Drosophila melanogaster Mlc-c (Myosin-2 essential light chain) [P54357]

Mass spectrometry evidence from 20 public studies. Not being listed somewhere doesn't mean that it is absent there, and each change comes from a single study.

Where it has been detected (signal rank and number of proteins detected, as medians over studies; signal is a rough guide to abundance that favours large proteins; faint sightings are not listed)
  larva — rank 420 of 5100 (2 studies, 410 to 420)
  S2 cells — rank 280 of 1400 (1 study)
  testis — rank 600 of 5700 (1 study)
  prepupa — rank 670 of 6900 (1 study)
  S2 cells (Drosophila melanogaster with Cricket paralysis virus) — rank 300 of 1400 (1 study)
  midgut — rank 360 of 1400 (3 studies, 190 to 750)
  S2R+ cells — rank 640 of 4200 (1 study)
  male accessory gland — rank 500 of 1500 (1 study)
  female reproductive tract — rank 560 of 1700 (1 study)
  preblastoderm embryo extract — rank 710 of 2500 (1 study)
  flight muscle — rank 880 of 2200 (1 study)
  whole body — rank 1100 of 3100 (3 studies, 490 to 4100)
  head — rank 1400 of 5300 (3 studies, 560 to 4900)

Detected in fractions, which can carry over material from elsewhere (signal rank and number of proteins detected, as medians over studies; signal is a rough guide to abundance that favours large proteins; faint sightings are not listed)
  Kc167 cells, nucleus — rank 53 of 3600 (1 study)
  L2-4 cells, final pellet — rank 200 of 3300 (1 study)
  L2-4 cells, chromatin — rank 330 of 3400 (1 study)
  L2-4 cells, cytoplasm — rank 370 of 3300 (1 study)
  L2-4 cells, membranes — rank 500 of 3900 (1 study)
  L2-4 cells, soluble nuclear extract — rank 510 of 3800 (1 study)
  embryo, nucleus — rank 1100 of 3600 (1 study)

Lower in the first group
  dissected guts of adult male Drosophila melanogaster; P. entomophila infection (6 h) vs uninfected: 1.8-fold (n=5)
  dissected guts of adult male Drosophila melanogaster; P. entomophila infection (16 h) vs uninfected: 1.9-fold (n=5)
  dissected guts of adult female Drosophila melanogaster; P. entomophila infection (16 h) vs uninfected: 2.4-fold (n=5)
  Drosophila S2R+ cells; Fl(2)d knockdown vs lacZ control knockdown: 2.9-fold (n=4)